# Metabolites in culture medium from Babesia divergens-infected human erythrocyte cultures (targeted LC-MS/MS)

Babesia divergens is an apicomplexan parasite that multiplies inside red blood cells and causes zoonotic human babesiosis. Asynchronous cultures of the Rouen 1986 strain were grown in human A+ erythrocytes in RPMI 1640 with 10% human serum until about 40% of cells were parasitized. The cell-free medium was collected by sequential centrifugation and profiled with a targeted negative-mode LC-MS/MS panel of central carbon metabolites and amino acids.

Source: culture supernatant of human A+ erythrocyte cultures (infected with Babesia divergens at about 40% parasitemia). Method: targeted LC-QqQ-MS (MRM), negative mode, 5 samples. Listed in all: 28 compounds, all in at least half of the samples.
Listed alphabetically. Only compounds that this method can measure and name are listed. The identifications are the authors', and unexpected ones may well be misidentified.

  2-Oxoglutaric acid
  AMP
  Asparagine
  Citric acid or Isocitric acid
  Dihydroxyacetone phosphate
  Fructose 6-phosphate
  Fumaric acid
  Glucose 6-phosphate
  Glutamic acid
  Glutamine
  Histidine
  Isoleucine
  Itaconic acid
  Lactic acid
  Leucine
  Malic acid
  Methionine
  Pentose 5-phosphate
  Phenylalanine
  Phosphoenolpyruvic acid
  Proline
  Pyruvic acid
  Ribose 5-phosphate
  Sedoheptulose 7-phosphate
  Serine
  Succinic acid
  Threonine
  Tyrosine

Phosphorylated intermediates that normally stay inside cells, such as AMP, dihydroxyacetone phosphate and phosphoenolpyruvate, are detected in this medium. They probably come at least partly from erythrocytes ruptured when parasites exit their host cells.